Proteome of Ruegeria pomeroyi DSS-3 grown in nutrient-replete culture [1-335 of 2015]

Ruegeria pomeroyi DSS-3 is a marine heterotrophic alphaproteobacterium of the Roseobacter clade, widely used as a model for how ocean bacteria take up and process dissolved organic compounds. Whole cells from nutrient-replete cultures were digested and analysed by label-free LC-MS/MS. Proteins are ranked by spectral counts, which describe how the cell allocates its protein under these baseline conditions.

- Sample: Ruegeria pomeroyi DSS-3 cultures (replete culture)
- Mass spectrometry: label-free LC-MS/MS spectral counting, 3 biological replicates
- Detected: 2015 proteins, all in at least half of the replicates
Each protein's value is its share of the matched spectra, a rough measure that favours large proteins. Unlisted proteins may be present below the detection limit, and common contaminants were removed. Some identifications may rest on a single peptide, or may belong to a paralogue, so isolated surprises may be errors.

rank	gene or accession	name	amount (%)
1	rpoC	DNA-directed RNA polymerase subunit beta'	0.56
2	rpoB	DNA-directed RNA polymerase subunit beta	0.55
3	AAV94467.1	pyruvate carboxylase	0.41
4	groEL	Chaperonin GroEL	0.41
5	fusA	Elongation factor G	0.36
6	WP_011242092.1	NADP-dependent isocitrate dehydrogenase	0.33
7	dnaK	Chaperone protein DnaK	0.33
8	AAV96989.1	glutamate synthase, large subunit	0.33
9	WP_011046672.1	carbamoyl-phosphate synthase large subunit	0.31
10	pnp	Polyribonucleotide nucleotidyltransferase	0.31
11	secA1	Protein translocase subunit SecA 1	0.31
12	AAV96055.1	peptide/opine/nickel uptake family ABC transporter, periplasmic substrate-binding protein	0.31
13	tuf1	Elongation factor Tu	0.31
14	atpD	ATP synthase subunit beta	0.29
15	alaS	Alanine--tRNA ligase	0.29
16	WP_011241843.1	aminomethyl-transferring glycine dehydrogenase	0.28
17	tig	Trigger factor	0.28
18	WP_011048315.1	endopeptidase La	0.27
19	WP_011047625.1	sigma-54 dependent transcriptional regulator	0.26
20	AAV95023.1	glutamate dehydrogenase	0.25
21	AAV95574.1	aconitate hydratase 1	0.25
22	AAV96340.1	ATP-dependent metalloprotease FtsH	0.24
23	AAV94955.1	outer membrane protein, OMP85 family	0.24
24	WP_011046105.1	2-oxoglutarate dehydrogenase E1 component	0.23
25	AAV94500.1	cell division protein FtsZ	0.23
26	thrS	Threonine--tRNA ligase	0.22
27	AAV93644.1	acetyl-CoA acetyltransferase	0.22
28	mdh	Malate dehydrogenase	0.21
29	AAV95075.1	formate dehydrogenase, alpha subunit, putative	0.21
30	pheT	Phenylalanine--tRNA ligase beta subunit	0.21
31	AAV94107.1	ribosomal protein S1	0.21
32	katG	Catalase-peroxidase	0.21
33	valS	Valine--tRNA ligase	0.21
34	WP_011047256.1	xanthine dehydrogenase family protein molybdopterin-binding subunit	0.21
35	AAV94205.1	sulfate adenylyltransferase	0.21
36	WP_011049038.1	phosphoglycerate dehydrogenase	0.2
37	infB	Translation initiation factor IF-2	0.2
38	atpA	ATP synthase subunit alpha	0.2
39	argS	Arginine--tRNA ligase	0.2
40	AAV93836.1	glutamate/glutamine/aspartate/asparagine ABC transporter, periplasmic substrate-binding protein	0.2
41	WP_011048772.1	type I DNA topoisomerase	0.2
42	AAV96269.1	glucose-6-phosphate 1-dehydrogenase	0.2
43	WP_011049280.1	pyruvate kinase	0.2
44	AAV95879.1	sulfite reductase, putative	0.19
45	purH	Bifunctional purine biosynthesis protein PurH	0.19
46	WP_011045836.1	transcription termination factor NusA	0.19
47	WP_011047598.1	transketolase	0.19
48	WP_011048473.1	NADH-quinone oxidoreductase subunit NuoG	0.19
49	pckA	Phosphoenolpyruvate carboxykinase (ATP)	0.18
50	aspS	Aspartate--tRNA(Asp/Asn) ligase	0.18
51	ileS	Isoleucine--tRNA ligase	0.18
52	AAV95215.1	branched-chain amino acid ABC transporter, periplasmic substrate-binding protein	0.18
53	WP_011048859.1	ATP-dependent Clp protease ATP-binding subunit ClpA	0.18
54	WP_011048012.1	type I glutamate--ammonia ligase	0.18
55	AAV95172.1	ribonuclease, Rne/Rng family	0.18
56	WP_011047606.1	indolepyruvate ferredoxin oxidoreductase family protein	0.18
57	AAV93678.1	succinate dehydrogenase, flavoprotein subunit	0.18
58	AAV97545.1	xanthine dehydrogenase family protein, large subunit (plasmid)	0.18
59	tsf	Elongation factor Ts	0.17
60	leuC	3-isopropylmalate dehydratase large subunit	0.17
61	rpoA	DNA-directed RNA polymerase subunit alpha	0.17
62	fhs1	Formate--tetrahydrofolate ligase	0.17
63	leuS	Leucine--tRNA ligase	0.17
64	AAV93461.1	PAN domain protein	0.17
65	AAV95092.1	acetyl-coenzyme A synthetase	0.17
66	WP_011048682.1	toxic anion resistance protein	0.17
67	AAV96161.1	fatty oxidation complex, alpha subunit	0.17
68	proS	Proline--tRNA ligase	0.17
69	AAV96941.1	aromatic amino acid aminotransferase	0.17
70	WP_011047860.1	vitamin B12-dependent ribonucleotide reductase	0.16
71	AAV95453.1	TRAP transporter solute receptor, TAXI family	0.16
72	WP_011047484.1	RNA polymerase sigma factor RpoD	0.16
73	AAV95512.1	cysteine synthase A	0.16
74	WP_011046108.1	ADP-forming succinate--CoA ligase subunit beta	0.16
75	serS	Serine--tRNA ligase	0.16
76	WP_011046982.1	TolC family outer membrane protein	0.16
77	AAV94012.1	oligopeptide ABC transporter, periplasmic oligopeptide-binding protein	0.16
78	AAV97339.1	serine protease, subtilase family (plasmid)	0.16
79	AAV95484.1	UvrABC system protein A	0.16
80	WP_011045926.1	DNA topoisomerase (ATP-hydrolyzing) subunit B	0.16
81	WP_011045921.1	DNA polymerase III subunit beta	0.16
82	AAV96656.1	outer membrane porin	0.16
83	WP_044028232.1	3-deoxy-7-phosphoheptulonate synthase class II	0.16
84	xylA	Xylose isomerase	0.16
85	WP_011047925.1	CoA-acylating methylmalonate-semialdehyde dehydrogenase	0.16
86	WP_011048388.1	peptidoglycan DD-metalloendopeptidase family protein	0.16
87	AAV96429.1	ribonucleoside-diphosphate reductase, putative	0.16
88	AAV96094.2	cobalt chelatase, CobS subunit	0.15
89	AAV95821.1	bacterial extracellular solute-binding protein, family 7	0.15
90	WP_011046451.1	type I glyceraldehyde-3-phosphate dehydrogenase	0.15
91	AAV96018.1	NADH-quinone oxidoreductase, F subunit	0.15
92	AAV94718.1	O-acetylhomoserine aminocarboxypropyltransferase	0.15
93	metK	S-adenosylmethionine synthase	0.15
94	WP_011049390.1	aspartate-semialdehyde dehydrogenase	0.15
95	WP_011048520.1	Re/Si-specific NAD(P)(+) transhydrogenase subunit alpha	0.15
96	rplB	Large ribosomal subunit protein uL2	0.15
97	AAV95707.1	cytosol aminopeptidase	0.15
98	pgi	Glucose-6-phosphate isomerase	0.15
99	AAV95845.1	peptidase, M20/M25/M40 family	0.15
100	rpsC	Small ribosomal subunit protein uS3	0.15
101	AAV95507.1	pyruvate dehydrogenase complex, E1 component, beta subunit	0.15
102	WP_011048479.1	NADH-quinone oxidoreductase subunit E	0.15
103	argG	Argininosuccinate synthase	0.15
104	AAV97026.1	carboxyl-terminal protease family protein	0.15
105	WP_011047868.1	peptidylprolyl isomerase	0.15
106	AAV97108.1	transcription termination factor Rho	0.15
107	AAV93764.2	ABC transporter, ATP-binding protein	0.15
108	AAV96270.1	phosphoenolpyruvate-protein phosphotransferase	0.15
109	gatB	Aspartyl/glutamyl-tRNA(Asn/Gln) amidotransferase subunit B	0.15
110	AAV96699.1	polyamine ABC transporter periplasmic binding protein	0.15
111	ilvC	Ketol-acid reductoisomerase (NADP(+))	0.15
112	AAV95826.1	acetolactate synthase, large subunit, biosynthetic type	0.15
113	AAV97075.1	adenosylhomocysteinase	0.15
114	tolB	Tol-Pal system protein TolB	0.15
115	AAV93697.1	sugar ABC transporter, periplasmic sugar-binding protein	0.14
116	eno	Enolase	0.14
117	WP_044028714.1	NAD-dependent succinate-semialdehyde dehydrogenase	0.14
118	CBC30346.1	unnamed protein product	0.14
119	WP_030003216.1	DNA gyrase subunit A	0.14
120	AAV96791.1	hypothetical protein SPO3566	0.14
121	rpsB	Small ribosomal subunit protein uS2	0.14
122	AAV97179.1	hypothetical protein SPOA0039 (plasmid)	0.14
123	WP_011049515.1	DNA polymerase I	0.14
124	WP_011047932.1	glycoside hydrolase	0.14
125	metG	Methionine--tRNA ligase	0.14
126	purL	Phosphoribosylformylglycinamidine synthase subunit PurL	0.14
127	CAY08572.1	unnamed protein product	0.14
128	gltX1	Glutamate--tRNA ligase 1	0.14
129	AAV94642.1	peptidoglycan binding domain protein	0.14
130	CAW44382.1	unnamed protein product	0.14
131	WP_011049065.1	aldehyde dehydrogenase family protein	0.14
132	WP_011047150.1	M3 family oligoendopeptidase	0.14
133	AAV93981.1	taurine--pyruvate aminotransferase	0.14
134	rpsD	Small ribosomal subunit protein uS4	0.14
135	AAV97342.1	oxidoreductase, FAD-binding protein (plasmid)	0.14
136	AAV95311.1	inosine-5'-monophosphate dehydrogenase	0.13
137	dmdB	3-methylmercaptopropionyl-CoA ligase	0.13
138	AAV95425.1	citrate synthase I	0.13
139	WP_011048292.1	PBP1A family penicillin-binding protein	0.13
140	AAV93923.1	sugar ABC transporter, periplasmic sugar-binding protein	0.13
141	AAV95567.1	adenylosuccinate lyase	0.13
142	AAV93343.1	NADP-dependent malic enzyme	0.13
143	AAV96635.1	acetyl-CoA C-acetyltransferase	0.13
144	AAV95607.1	sarcosine oxidase, alpha subunit family	0.13
145	AAV93552.1	PaxA, putative	0.13
146	WP_011046610.1	D-xylose ABC transporter substrate-binding protein	0.13
147	WP_011049521.1	S-(hydroxymethyl)glutathione dehydrogenase/class III alcohol dehydrogenase	0.13
148	AAV93740.1	2-isopropylmalate synthase	0.13
149	ilvD	Dihydroxy-acid dehydratase	0.13
150	AAV95535.1	3-oxoacyl-(acyl carrier protein) synthase II	0.13
151	AAV94250.1	AsmA family protein	0.13
152	WP_044028622.1	ABC transporter substrate-binding protein	0.13
153	gatA	Glutamyl-tRNA(Gln) amidotransferase subunit A	0.13
154	AAV93773.1	lysyl-tRNA synthetase	0.13
155	WP_011047631.1	fructose bisphosphate aldolase	0.13
156	clpX	ATP-dependent Clp protease ATP-binding subunit ClpX	0.13
157	WP_011049449.1	NAD(P)-dependent oxidoreductase	0.13
158	ligA	DNA ligase	0.12
159	WP_011049406.1	type I secretion system permease/ATPase	0.12
160	AAV96752.2	universal stress protein family protein	0.12
161	AAV94647.2	pyruvate, phosphate dikinase	0.12
162	AAV96518.1	branched-chain amino acid ABC transporter, periplasmic branched-chain amino acid binding protein, putative	0.12
163	AAV96505.1	ATP-dependent Clp protease, ATP-binding subunit ClpB	0.12
164	CBV01758.1	unnamed protein product	0.12
165	WP_011048615.1	acyl-CoA dehydrogenase C-terminal domain-containing protein	0.12
166	AAV94168.1	xylose ABC transporter, ATP-binding protein	0.12
167	WP_011047096.1	glycine--tRNA ligase subunit beta	0.12
168	WP_044028638.1	phosphogluconate dehydratase	0.12
169	pccA	Propionyl-CoA carboxylase alpha chain	0.12
170	argH	Argininosuccinate lyase	0.12
171	purA	Adenylosuccinate synthetase	0.12
172	AAV96610.1	thiol-specific antioxidant protein	0.12
173	WP_011048539.1	malate synthase G	0.12
174	pgk	Phosphoglycerate kinase	0.12
175	WP_011046476.1	DNA topoisomerase IV subunit A	0.12
176	AAV95980.1	D-alanyl-D-alanine carboxypeptidase	0.12
177	leuB	3-isopropylmalate dehydrogenase	0.12
178	WP_011047652.1	cysteine synthase A	0.12
179	WP_011241800.1	3-phosphoshikimate 1-carboxyvinyltransferase	0.12
180	AAV93839.1	glutamate/glutamine/aspartate/asparagine ABC transporter, ATP-binding protein	0.12
181	CBG18593.1	unnamed protein product	0.12
182	AAV96082.1	aminopeptidase N	0.12
183	WP_011049557.1	Tim44/TimA family putative adaptor protein	0.12
184	AAV93635.1	TPR domain protein	0.12
185	WP_011242189.1	xanthine dehydrogenase family protein subunit M	0.12
186	AAV94314.1	acetyl-CoA carboxylase, biotin carboxylase	0.12
187	WP_011046384.1	gamma-glutamyltransferase	0.12
188	pheS	Phenylalanine--tRNA ligase alpha subunit	0.12
189	AAV96914.1	TRAP dicarboxylate transporter DctP subunit	0.11
190	WP_011049008.1	hypothetical protein	0.11
191	thyX	Flavin-dependent thymidylate synthase	0.11
192	AAV96775.1	DNA polymerase III, gamma and tau subunits	0.11
193	tyrS	Tyrosine--tRNA ligase	0.11
194	AAV96762.1	putative microcin C transport system substrate-binding protein	0.11
195	rplA	Large ribosomal subunit protein uL1	0.11
196	WP_011048992.1	saccharopine dehydrogenase NADP-binding domain-containing protein	0.11
197	WP_011049108.1	exodeoxyribonuclease III	0.11
198	AAV95150.1	mechanosensitive ion channel family protein	0.11
199	AAV96854.1	OmpA domain protein	0.11
200	AAV96481.1	signal recognition particle protein	0.11
201	WP_011045918.1	enoyl-CoA hydratase	0.11
202	AAV93940.1	D-isomer specific 2-hydroxyacid dehydrogenase family protein	0.11
203	AAV96695.1	putrescine ABC transporter, periplasmic putrescine-binding protein	0.11
204	proA	Gamma-glutamyl phosphate reductase	0.11
205	AAV94830.1	peptide/opine/nickel uptake family ABC transporter, periplasmic substrate-binding protein	0.11
206	WP_011046613.1	glucokinase	0.11
207	AAV95554.2	hypothetical protein SPO2290	0.11
208	AAV94617.1	glutathione-disulfide reductase	0.11
209	WP_011046101.1	dihydrolipoyl dehydrogenase	0.11
210	AAV96642.1	FtsK/SpoIIIE family protein	0.11
211	WP_011045874.1	ABC transporter substrate-binding protein	0.11
212	WP_030003161.1	2-oxoglutarate dehydrogenase complex dihydrolipoyllysine-residue succinyltransferase	0.11
213	gltX2	Glutamate--tRNA ligase 2	0.11
214	AAV97260.1	hypothetical protein SPOA0123 (plasmid)	0.11
215	WP_011048918.1	AAA family ATPase	0.11
216	AAV96841.1	peptidoglycan-binding protein, putative	0.11
217	AAV94251.2	phosphomannomutase/phosphoglucomutase	0.11
218	argJ	Arginine biosynthesis bifunctional protein ArgJ	0.11
219	glmU	Bifunctional protein GlmU	0.11
220	WP_011047751.1	Fe-S cluster assembly protein SufB	0.11
221	AAV93470.1	beta-ketothiolase	0.11
222	WP_011241812.1	Na(+)-translocating NADH-quinone reductase subunit A	0.11
223	AAV95508.1	pyruvate dehydrogenase complex, E2 component, dihydrolipoamide acetyltransferase	0.11
224	WP_011047774.1	glucose-6-phosphate dehydrogenase	0.11
225	AAV94170.1	oxidoreductase, Gfo/Idh/MocA family	0.11
226	WP_011046159.1	penicillin-binding protein activator	0.11
227	WP_011046852.1	methylmalonyl-CoA mutase	0.11
228	AAV94785.1	fumarate hydratase, class I, putative	0.11
229	rplM	Large ribosomal subunit protein uL13	0.11
230	AAV94026.1	electron transfer flavoprotein, beta subunit	0.1
231	AAV95591.1	PQQ enzyme repeat family protein	0.1
232	WP_011048634.1	propionate-CoA ligase PrpE	0.1
233	AAV94704.1	helicase, putative	0.1
234	WP_011049451.1	complex I NDUFA9 subunit family protein	0.1
235	WP_011047072.1	DegQ family serine endoprotease	0.1
236	rplI	Large ribosomal subunit protein bL9	0.1
237	AAV93719.1	glutathione synthetase	0.1
238	AAV95500.1	peptidyl-prolyl cis-trans isomerase, cyclophilin-type	0.1
239	WP_044028162.1	class II fructose-bisphosphatase	0.1
240	WP_011047069.1	protease modulator HflC	0.1
241	WP_011048764.1	threonine synthase	0.1
242	WP_011048626.1	uracil phosphoribosyltransferase	0.1
243	WP_011046469.1	electron transfer flavoprotein subunit alpha/FixB family protein	0.1
244	AAV95922.1	amidophosphoribosyltransferase	0.1
245	AAV95303.1	GTP-binding protein TypA	0.1
246	WP_011048555.1	cobaltochelatase subunit CobT	0.1
247	AAV97065.1	HemY domain protein	0.1
248	AAV96801.1	OmpA domain protein	0.1
249	AAV94545.1	DNA topoisomerase IV, B subunit	0.099
250	AAV94362.1	LysM domain protein	0.099
251	AAV96595.1	aldehyde dehydrogenase family protein	0.099
252	WP_011242211.1	3-oxoadipate enol-lactonase	0.099
253	atpG	ATP synthase gamma chain	0.099
254	WP_011242122.1	aldo/keto reductase	0.099
255	WP_011047468.1	homoserine dehydrogenase	0.098
256	AAV94096.1	M23/M37 peptidase/aminotransferase, class III	0.098
257	WP_011047746.1	Fe-S cluster assembly ATPase SufC	0.098
258	WP_011047034.1	phasin, PhaP	0.098
259	AAV94618.1	HflK protein	0.098
260	AAV95139.1	twin-arginine translocation pathway signal sequence domain protein	0.098
261	WP_011047257.1	FAD binding domain-containing protein	0.098
262	WP_030003249.1	acyl-CoA synthetase	0.096
263	glyA1	Serine hydroxymethyltransferase	0.096
264	WP_011046953.1	ABC transporter substrate-binding protein	0.096
265	WP_011047599.1	hypothetical protein	0.096
266	WP_011046628.1	acyl-CoA dehydrogenase family protein	0.096
267	AAV97173.1	Na(+)-translocating NADH-quinone reductase subunit F (plasmid)	0.096
268	AAV96994.1	oligopeptide/dipeptide ABC transporter, periplasmic substrate-binding protein	0.096
269	AAV93706.1	aminotransferase, class IV	0.096
270	WP_011048589.1	glucan biosynthesis protein G	0.096
271	WP_011047032.1	polyhydroxyalkanoate depolymerase	0.096
272	AAV93876.1	oligopeptide ABC transporter, periplasmic oligopeptide-binding protein	0.096
273	WP_011049407.1	HlyD family type I secretion periplasmic adaptor subunit	0.096
274	AAV96455.2	aminotransferase, classes I and II	0.096
275	AAV96236.1	peptide/nickel/opine uptake family ABC transporter, ATP-binding protein	0.094
276	WP_011046357.1	saccharopine dehydrogenase family protein	0.094
277	AAV94584.1	poly(3-hydroxyalkanoate) polymerase	0.094
278	AAV97031.1	acetyl-CoA carboxylase, carboxyl transferase, beta subunit	0.094
279	glmM	Phosphoglucosamine mutase	0.094
280	WP_011048432.1	N-6 DNA methylase	0.094
281	AAV96394.1	ribose-phosphate pyrophosphokinase	0.094
282	AAV95873.1	TRAP transporter solute receptor, DctP family	0.094
283	accA	Acetyl-coenzyme A carboxylase carboxyl transferase subunit alpha	0.094
284	WP_011049037.1	phosphoserine transaminase	0.094
285	dnaJ	Chaperone protein DnaJ	0.094
286	rpsG	Small ribosomal subunit protein uS7	0.094
287	WP_011048713.1	xanthine dehydrogenase family protein molybdopterin-binding subunit	0.094
288	AAV93512.1	tripartite tricarboxylate transporter solute-binding protein TctC	0.092
289	WP_011048508.1	M20 family metallopeptidase	0.092
290	WP_011242217.1	beta-ketoacyl-ACP synthase I	0.092
291	murG	UDP-N-acetylglucosamine--N-acetylmuramyl-(pentapeptide) pyrophosphoryl-undecaprenol N-acetylglucosamine transferase	0.092
292	AAV96940.1	thiosulfate sulfurtransferase, putative	0.092
293	AAV96849.1	glutamate--cysteine ligase	0.092
294	CBF99571.1	unnamed protein product	0.092
295	WP_011047962.1	pyruvate dehydrogenase (acetyl-transferring) E1 component subunit alpha	0.092
296	rplC	Large ribosomal subunit protein uL3	0.091
297	ade	Adenine deaminase	0.091
298	WP_011047495.1	3,4-dihydroxy-2-butanone-4-phosphate synthase	0.091
299	WP_144084070.1	NADH-quinone oxidoreductase subunit D	0.091
300	AAV96828.1	D-amino acid aminotransferase, putative	0.091
301	trpB	Tryptophan synthase beta chain	0.091
302	AAV96934.1	hypothetical protein SPO3713	0.091
303	WP_011046386.1	FAD-dependent oxidoreductase	0.091
304	AAV93688.1	crotonyl-CoA reductase	0.091
305	AAV95410.1	enoyl-(acyl-carrier-protein) reductase	0.091
306	WP_011049006.1	ATP-binding protein	0.091
307	AAV96844.1	sulfonate ABC transporter, periplasmic sulfonate-binding protein	0.089
308	murA	UDP-N-acetylglucosamine 1-carboxyvinyltransferase	0.089
309	WP_011241841.1	glycine cleavage system aminomethyltransferase GcvT	0.089
310	WP_011047779.1	carboxypeptidase M32	0.089
311	WP_011046107.1	succinate--CoA ligase subunit alpha	0.089
312	WP_011048889.1	signal peptidase I	0.089
313	AAV94097.1	6-phosphogluconate dehydrogenase domain protein	0.089
314	AAV96638.1	gamma-glutamyltranspeptidase, putative	0.089
315	WP_011045999.1	quinone oxidoreductase	0.089
316	AAV95125.1	branched-chain amino acid ABC transporter, periplasmic substrate-binding protein	0.089
317	lepA	Elongation factor 4	0.089
318	WP_044028263.1	recombinase RecA	0.087
319	AAV97104.1	shikimate 5-dehydrogenase	0.087
320	AAV94130.1	branched-chain amino acid ABC transporter, periplasmic substrate-binding protein	0.087
321	rplF	Large ribosomal subunit protein uL6	0.087
322	WP_011048513.1	ABC transporter ATP-binding protein	0.087
323	AAV94359.1	serine/threonine protein kinase	0.087
324	WP_011047811.1	sigma-54 dependent transcriptional regulator	0.087
325	rpsE	Small ribosomal subunit protein uS5	0.087
326	WP_011048797.1	tol-pal system protein YbgF	0.087
327	WP_011047890.1	ribonuclease D	0.087
328	WP_011047166.1	SIMPL domain-containing protein	0.087
329	WP_011046912.1	aminotransferase	0.087
330	leuD	3-isopropylmalate dehydratase small subunit	0.087
331	WP_011047536.1	Mrp/NBP35 family ATP-binding protein	0.087
332	AAV93956.1	bmp family protein	0.085
333	WP_011047955.1	peptidylprolyl isomerase	0.085
334	rplE	Large ribosomal subunit protein uL5	0.085
335	AAV93602.1	dihydroorotase, multifunctional complex type	0.085

Spectral counting favours long proteins, which is why large enzymes such as the RNA polymerase beta and beta' subunits, pyruvate carboxylase and glutamate synthase rank above very abundant small proteins like most ribosomal proteins. Besides core translation, chaperone and central carbon enzymes, periplasmic substrate-binding proteins of ABC transporters for peptides and for glutamate, glutamine, aspartate and asparagine rank high, in keeping with this organism's transporter-rich lifestyle. Enzymes of sulfate assimilation, sulfate adenylyltransferase and sulfite reductase, also rank high.